== nrcama, Neuronal cell adhesion molecule isoform X1 in Danio rerio ==

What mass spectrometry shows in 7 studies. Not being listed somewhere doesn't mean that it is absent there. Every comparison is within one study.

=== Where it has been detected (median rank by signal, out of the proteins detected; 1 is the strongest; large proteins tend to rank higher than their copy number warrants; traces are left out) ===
• telencephalon [#490 of 700 (1 study)]
• larva [#1900 of 6000 (1 study)]
• eye [#1500 of 2700 (1 study)]
• larval trunk [#2600 of 6800 (1 study)]
• embryo [#3500 of 7700 (1 study)]

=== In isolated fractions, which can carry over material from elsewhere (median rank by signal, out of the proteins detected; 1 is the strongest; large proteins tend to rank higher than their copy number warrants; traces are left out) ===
• lens, nucleus [#210 of 1500 (1 study)]
• lens, cortex [#390 of 1600 (1 study)]

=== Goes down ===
• zebrafish PAC2 embryonic cell line cultured cells; day 28 (late stationary phase) vs day 4 (early exponential phase): quantified only in day 4 (n=3)
• zebrafish PAC2 embryonic cell line cultured cells; day 18 (early stationary phase) vs day 7 (mid-exponential phase): quantified only in day 7 (n=3)

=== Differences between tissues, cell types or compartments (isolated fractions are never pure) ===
• lens of adult wild-type AB zebrafish; lens nucleus vs lens cortex: 2.9× higher (n=3)